**Mus musculus Mrps11 (Small ribosomal subunit protein uS11m)**

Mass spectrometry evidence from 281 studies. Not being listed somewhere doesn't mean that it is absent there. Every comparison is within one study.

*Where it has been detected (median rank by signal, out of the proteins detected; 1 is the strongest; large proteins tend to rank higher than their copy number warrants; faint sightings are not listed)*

- ovary	rank 580 of 7900 (1 study)
- spinal cord stem cell cultures	rank 1300 of 7700 (1 study)
- hepatoma cells	rank 1400 of 8600 (1 study)
- small intestine epithelium	rank 1100 of 4900 (1 study)
- hematopoietic progenitor cells	rank 2000 of 6600 (1 study)
- cardiomyocytes	rank 2000 of 5800 (2 studies, 1600 to 2400)
- intestinal epithelial cells	rank 2200 of 7300 (1 study)
- IMG microglial cells	rank 2300 of 7700 (2 studies, 1700 to 3000)
- brown adipose tissue	rank 1800 of 4700 (8 studies, middle half 1600 to 2300)
- kidney tubules	rank 2100 of 6100 (2 studies, 2100 to 2200)
- primary myoblasts	rank 2000 of 5000 (2 studies, 1700 to 2300)
- adipose tissue	rank 2300 of 6500 (1 study)
- gastric epithelial cells	rank 1900 of 4400 (1 study)
- J774A.1 cells	rank 2400 of 5900 (1 study)
- hippocampal neurons	rank 2800 of 8000 (1 study)
- Neuro-2a cells	rank 2700 of 7200 (2 studies, 1600 to 3800)
- C2C12 cells	rank 2500 of 6100 (2 studies, 1700 to 3400)
- hepatocytes	rank 2700 of 6600 (3 studies, 1000 to 4600)
- KP-1 cells	rank 2000 of 3600 (1 study)
- Purkinje cells	rank 1700 of 2600 (1 study)
- soleus muscle	rank 2300 of 5000 (3 studies, 2200 to 2500)
- T-cell blasts	rank 2200 of 4100 (1 study)
- mIMCD-3 cells	rank 2400 of 5100 (2 studies, 2100 to 2800)
- Hepa 1-6 cells	rank 2700 of 6100 (2 studies, 2100 to 3200)
- small intestine	rank 2800 of 6900 (1 study)
- bone marrow-derived dendritic cells	rank 1700 of 2600 (1 study)
- heart	rank 2300 of 4400 (17 studies, middle half 1800 to 2800)
- left atrium	rank 2500 of 5300 (2 studies)
- right atrium	rank 2600 of 5500 (2 studies, 2500 to 2800)
- CD8+ T cells	rank 2900 of 6700 (10 studies, middle half 2500 to 3800)
- immortalized bone marrow-derived macrophages	rank 2600 of 5400 (2 studies, 2200 to 3100)
- colon epithelial cells	rank 2700 of 5800 (4 studies, 1700 to 3100)
- bone marrow inflammatory monocytes	rank 2900 of 6700 (1 study)
- right ventricle	rank 2500 of 4900 (3 studies, 2000 to 3200)
- pancreatic cancer cells	rank 3100 of 7100 (1 study)
- BMA3.1A7 cells	rank 2700 of 5500 (1 study)
- calvarial osteoblasts	rank 2500 of 4800 (1 study)
- primary neurons	rank 3600 of 9200 (1 study)
- neural stem cells	rank 3000 of 6500 (2 studies, 2400 to 3600)
- kidney	rank 2700 of 5200 (19 studies, middle half 2100 to 3100)
- subcutaneous adipose tissue	rank 3500 of 8700 (1 study)
- tenocytes	rank 2900 of 6200 (1 study)
- B16-F10 cells	rank 3200 of 7400 (1 study)
- glomerulus	rank 2400 of 4100 (2 studies, 2100 to 2700)
- brain endothelial cells	rank 2800 of 5500 (1 study)
- CD4+ T cells	rank 3100 of 6600 (6 studies, 2000 to 3900)
- intestinal organoids	rank 2800 of 5300 (2 studies, 2200 to 3400)
- colon epithelium (Mus musculus with Citrobacter rodentium)	rank 3100 of 6300 (1 study)
- left ventricle	rank 2700 of 4900 (4 studies, 2300 to 3100)
- embryo head	rank 3300 of 7400 (1 study)
- ML-1 cells	rank 3200 of 7000 (1 study)
- cultured hippocampal neurons	rank 2600 of 4400 (1 study)
- embryonic stem cells	rank 3000 of 6100 (13 studies, middle half 3000 to 4000)
- gastrocnemius muscle	rank 2600 of 4300 (2 studies, 1900 to 3200)
- epididymal white adipose tissue	rank 2700 of 4800 (1 study)
- pluripotent stem cells	rank 3300 of 7000 (1 study)
- NIH-3T3 cells	rank 3100 of 6200 (4 studies, 2800 to 3500)
- LM3 cells	rank 3000 of 5800 (1 study)
- heart left ventricle	rank 2500 of 4200 (3 studies, 2000 to 3000)
- neuroblastoma tumor	rank 3600 of 8200 (2 studies, 2800 to 4300)
- RAW264.7 cells	rank 3000 of 5500 (2 studies, 2700 to 3200)
- intestinal crypts	rank 2500 of 4100 (1 study)
- astrocytes	rank 3300 of 6800 (2 studies, 1900 to 4600)
- osteoclasts	rank 2300 of 3400 (1 study)
- submandibular gland	rank 2500 of 3900 (1 study)
- cortical neurons	rank 3100 of 6000 (3 studies, 2700 to 4400)
- BV-2 cells	rank 3400 of 7100 (2 studies, 3000 to 3800)
- visceral adipose tissue	rank 3800 of 8700 (1 study)
- activated CD4+ T cells	rank 2800 of 4800 (1 study)
- spinal cord neural stem cells	rank 3000 of 5400 (1 study)
- liver	rank 3100 of 5700 (46 studies, middle half 2400 to 3700)
- GT1-7 cells	rank 2500 of 3700 (1 study)
- small cell lung cancer cells	rank 3100 of 5700 (1 study)
- hippocampus	rank 3400 of 6600 (5 studies, 2500 to 4300)
- KPK cells	rank 2500 of 3700 (1 study)
- T cells	rank 3300 of 6100 (3 studies, 2500 to 3600)
- blood progenitor cells	rank 3800 of 8300 (1 study)
- embryonic fibroblasts	rank 3500 of 6900 (11 studies, middle half 3300 to 3800)
- kidney medullary cells	rank 2800 of 4200 (1 study)
- sublingual gland	rank 2700 of 3900 (1 study)
- Pfa1 cells	rank 2700 of 4100 (1 study)
- dorsal root ganglion	rank 4000 of 8800 (2 studies, 3700 to 4400)
- induced regulatory T cells	rank 2600 of 3800 (1 study)
- intestine	rank 3400 of 6200 (2 studies, 2700 to 4100)
- anterior presomitic mesoderm	rank 3800 of 7500 (1 study)
- fibroblasts	rank 3600 of 6400 (2 studies, 2600 to 4500)
- iKras PDAC cells	rank 3200 of 5100 (1 study)
- somites	rank 3900 of 7500 (1 study)
- mast cells	rank 3700 of 6600 (1 study)
- Th2 cells	rank 3800 of 7100 (1 study)
- spleen	rank 4000 of 7800 (6 studies, 2800 to 5000)
- posterior presomitic mesoderm	rank 3900 of 7400 (1 study)
- marginal zone B cells	rank 3200 of 4900 (1 study)
- splenic marginal zone B cells	rank 3200 of 4900 (1 study)
- activated splenocytes	rank 3300 of 5000 (1 study)
- muscle stem cells	rank 3900 of 6900 (1 study)
- cultured microglia	rank 4000 of 7000 (1 study)
- dentate gyrus	rank 3300 of 4700 (1 study)
- striatum	rank 3500 of 5400 (2 studies, 3500 to 3600)
- pancreas	rank 4100 of 7400 (2 studies, 3700 to 4600)
- cerebral cortex	rank 4000 of 7100 (4 studies, 2900 to 4800)
- cytotoxic T cells	rank 3900 of 6600 (5 studies, 3400 to 4300)
- pancreatic epithelial cells	rank 3500 of 5400 (1 study)
- lung adenocarcinoma cells	rank 3600 of 5500 (1 study)
- neural retina	rank 3600 of 5300 (1 study)
- colon	rank 4700 of 8800 (3 studies, 3400 to 4700)
- large intestine	rank 4200 of 7300 (1 study)
- Ba/F3 cells	rank 3700 of 5300 (2 studies, 3400 to 3900)
- embryo	rank 3800 of 5700 (1 study)
- B16 cells	rank 3800 of 5600 (1 study)
- MutuDC cells	rank 4100 of 6400 (1 study)
- B cells	rank 4300 of 7200 (2 studies, 3900 to 4700)
- γδT17 cells	rank 4000 of 6100 (1 study)
- microglia	rank 4100 of 6300 (3 studies, 4000 to 5700)
- spleen B cells	rank 4000 of 5900 (2 studies, 3700 to 4300)
- brain	rank 4400 of 6800 (8 studies, middle half 4100 to 4600)
- MH22a cells	rank 4200 of 6300 (1 study)
- pancreatic islets	rank 4900 of 8500 (2 studies, 4600 to 5100)
- cerebellum	rank 4100 of 6000 (1 study)
- thymus	rank 4800 of 7900 (2 studies, 4300 to 5300)
- spermatocytes	rank 4600 of 7000 (1 study)
- stomach	rank 4800 of 7700 (3 studies, 4800 to 5100)
- bone marrow-derived macrophages	rank 4900 of 7800 (1 study)
- spinal cord macrophages	rank 5200 of 8400 (1 study)
- spermatogonia	rank 4900 of 7300 (1 study)
- thalamus	rank 5500 of 8800 (1 study)
- testis	rank 5300 of 8400 (3 studies, 2800 to 7300)
- thoracic aorta	rank 5400 of 7900 (1 study)
- MIN6 cells	rank 5800 of 8300 (1 study)
- glomeruli	rank 6800 of 9700 (1 study)

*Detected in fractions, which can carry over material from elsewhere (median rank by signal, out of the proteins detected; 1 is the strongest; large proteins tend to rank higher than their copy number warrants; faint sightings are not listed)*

- heart, mitochondria	rank 330 of 2200 (2 studies, 220 to 450)
- liver, mitochondria	rank 410 of 2000 (1 study)
- brown adipocytes, mitochondria	rank 850 of 3200 (1 study)
- C2C12 cells, cytoplasm	rank 1600 of 6900 (1 study)

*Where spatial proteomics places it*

- mitochondrion	liver, E14TG2a cells

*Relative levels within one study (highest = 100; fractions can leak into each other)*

- BV-2 cells 100, cultured microglia 71, microglia 14
- kidney 100, liver 90, brain 50
- fractions of 4T1 cells: motile vesicles 100, blebbisomes 55, 2800 g pellet 17, large extracellular vesicles 6

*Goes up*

- anti-CD40 + IL-4 (40 h) vs naive, in B cells purified from lymph nodes of adult C57BL/6 mice: 1.8x (n=3)
- anti-IgM (40 h) vs naive, in B cells purified from lymph nodes of adult C57BL/6 mice: 2.3x (n=3)
- anti-IgM + anti-CD40 (40 h) vs naive, in B cells purified from lymph nodes of adult C57BL/6 mice: 2.3x (n=3)
- anti-IgM + anti-CD40 + IL-4 (40 h) vs naive, in B cells purified from lymph nodes of adult C57BL/6 mice: 2.2x (n=3)
- anti-IgM + IL-4 (40 h) vs naive, in B cells purified from lymph nodes of adult C57BL/6 mice: 1.9x (n=3)
- FOXO inhibitor vs none, both under mTOR inhibitor for 2 days, in single pre-implantation mouse embryos: 1.6x (n=5)
- 12 weeks high-fat diet vs chow diet, in wild type, in brown adipose tissue of mice: 1.4x (n=4)
- CYLD-deficient vs wild-type, day 3 of reprogramming, in mouse embryonic fibroblasts and early iPSC colonies during reprogramming with Yamanaka factors: 1.7x (n=3)
- CYLD-deficient vs wild-type, day 4 of reprogramming, in mouse embryonic fibroblasts and early iPSC colonies during reprogramming with Yamanaka factors: 2.1x (n=3)
- muscle-specific Taz knockout vs wild type, both on high-fat control diet, in gastrocnemius muscle of adult male mice: 1.6x (n=5)
- cardiac-specific Cox10 knockout vs wild type, in heart of young mice: 1.3x (n=5)
- Mterf4 knockout vs control, in Percoll-purified mitochondria from hearts of mice: 3x (n=4)
- Lrpprc knockout vs control, in Percoll-purified mitochondria from hearts of mice: 1.9x (n=3)
- Lrpprc knockout vs control at 7 weeks of age, in Percoll-purified mitochondria from hearts of mice: 1.5x (n=4)
- cardiomyocyte Rhot1/2 knockout vs control, at 4 weeks of age, in left ventricular heart tissue of mice with cardiomyocyte-selective Rhot1/2 deletion or controls: 1.6x (n=6)
- 4 weeks vs 1 week of age, in kidney of C57BL/6J mice: 1.5x (n=10)
- liver-specific Lonp1 knockout vs wild type, in liver of mice: 2.2x (n=3)
- HCC recurrence vs no recurrence, in distant normal liver tissue of mice with hepatocellular carcinoma: 1.8x (n=7)
- cold (5 °C) vs thermoneutral (30 °C), 3 weeks, in subcutaneous white adipose tissue of male C57BL/6J mice: 2.3x (n=5)

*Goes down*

- Usp30 knockout vs wild type, IL-2 maintained, in in vitro activated cytotoxic T lymphocytes from mouse, maintained in IL-2: 9.5x (n=4)
- Usp30 knockout vs wild type, both restimulated with anti-CD3 for 4.5 h, in in vitro activated cytotoxic T lymphocytes from mouse, maintained in IL-2: 9.3x (n=4)
- Usp30 knockout vs wild type, both restimulated with anti-CD3 for 4.5 h plus cycloheximide, in in vitro activated cytotoxic T lymphocytes from mouse, maintained in IL-2: 22x (n=4)
- dTAG-V1 (24 h) vs DMSO, in ZFP143-FKBP knock-in E14 mouse embryonic stem cells: 1.9x (n=4)
- Ssbp1 knockout vs control, in ultrapure mitochondria isolated from hearts of 17-week-old mice: 2.3x (n=5)
- heterozygous Chchd10 mutant knock-in vs wild type, in heart tissue of mice: 1.5x (n=4)
- Polrmt knockout vs control, in Percoll-purified mitochondria from hearts of mice: 9x (n=9)
- Twnk knockout vs control, in Percoll-purified mitochondria from hearts of mice: quantified only in Twnk control (n=3)
- AAV wild-type Rbm20 vs PBS, in wild-type mice, in hearts of mice: 1.4x (n=4)
- LPS (24 h) vs untreated, in wild type cells, in immortalized adult-derived mouse microglial (IMG) cells: 1.5x (n=3)
- Mycobacterium tuberculosis infection (MOI 5, 24 h) vs uninfected, in J774.2 mouse macrophage cells: 2.3x (n=3)
- unilateral ureteral obstruction vs sham operation, in kidney of adult mice: 2.7x (n=5)
- IMT vs vehicle, both on a chow diet, in liver tissue of adult male C57BL/6N mice on a chow diet: 8.1x (n=3)
- IMT vs vehicle, both on a high-fat diet, in liver tissue of adult male C57BL/6N mice on a high-fat diet: 9.1x (n=3)
- IMT vs vehicle, both on a chow diet, in ultrapure mitochondria isolated from liver of adult male C57BL/6N mice on a chow diet: 8.5x (n=3)
- IMT vs vehicle, both on a high-fat diet, in ultrapure mitochondria isolated from liver of adult male C57BL/6N mice on a high-fat diet: 6.3x (n=3)
- Pkp2 conditional knockout vs control, in right ventricle of mice: 1.3x (n=5)

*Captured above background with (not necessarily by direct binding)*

- UV cross-linked vs non-cross-linked, wild type, in RNA-bound peptides from brain cells of 12-week-old wild-type and R6/2 Huntington's disease model mice: quantified only in WT UV (n=5)
- UV cross-linked vs non-cross-linked, R6/2 model, in RNA-bound peptides from brain cells of 12-week-old wild-type and R6/2 Huntington's disease model mice: quantified only in HD UV (n=5)

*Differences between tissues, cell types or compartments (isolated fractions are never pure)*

- MoVes vs large EVs, in extracellular vesicles from mouse 4T1 breast cancer cells: 15x higher (n=3)
- isolated brain endothelial cells vs full brain tissue, in Mus musculus: 1.5x lower (n=4)
- kidney vs brain, in Mus musculus: 2x higher (n=2)
- liver vs brain, in Mus musculus: 1.8x higher (n=2)
- lung vs kidney, in Mus musculus: 4.1x lower (n=3)
- lung vs liver, ZT7, in Mus musculus nuclear extract: 2x lower (n=3)
- lung vs liver, ZT10, in Mus musculus nuclear extract: 5.1x lower (n=3)
- nucleus vs cytosol, in mouse neural stem cells: 2.5x lower (n=4)
- right atrium vs right ventricle, in heart tissue of mice: 1.9x lower (n=3)
- exosomes vs parental cell lysate, in Mus musculus T-cell blasts: 1.7x lower (n=3)